Drosophila melanogaster Large ribosomal subunit protein uL11m (mRpL11)

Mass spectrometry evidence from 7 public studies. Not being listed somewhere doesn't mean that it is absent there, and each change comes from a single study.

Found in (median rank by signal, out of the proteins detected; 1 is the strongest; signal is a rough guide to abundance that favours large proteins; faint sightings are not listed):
• flight muscle: no. 990 of 2200 (1 study)
• testis: no. 1800 of 5700 (1 study)
• whole body: no. 2100 of 4900 (2 studies, 2000 to 2300)
• prepupa: no. 2800 of 6900 (1 study)
• larva: no. 3000 of 5100 (2 studies, 2600 to 3500)

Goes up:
• heterozygous dilp1 mutation vs mtDNA mutator alone [whole third instar Drosophila melanogaster larvae]: 2.3-fold (n=4)

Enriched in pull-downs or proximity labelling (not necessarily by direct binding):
• formaldehyde crosslinked vs non-crosslinked [oligo-dT polyA+ RNA pull-downs from Drosophila S2 cells]: 9.6-fold (n=3)